Title: A0A5C2GXC2 (IG c1247_heavy_IGHV1-69_IGHD1-1_IGHJ6), Homo sapiens

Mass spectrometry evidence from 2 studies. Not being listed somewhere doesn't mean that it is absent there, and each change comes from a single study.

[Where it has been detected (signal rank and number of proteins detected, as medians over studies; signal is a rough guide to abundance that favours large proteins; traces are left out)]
  thrombus | #1300 of 2300 (1 study)
  breast | #2300 of 7300 (1 study)

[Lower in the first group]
  triple-negative breast tumor vs matched adjacent non-tumor tissue — surgically resected breast tissue from patients with triple-negative breast cancer — 2.6x (n=9)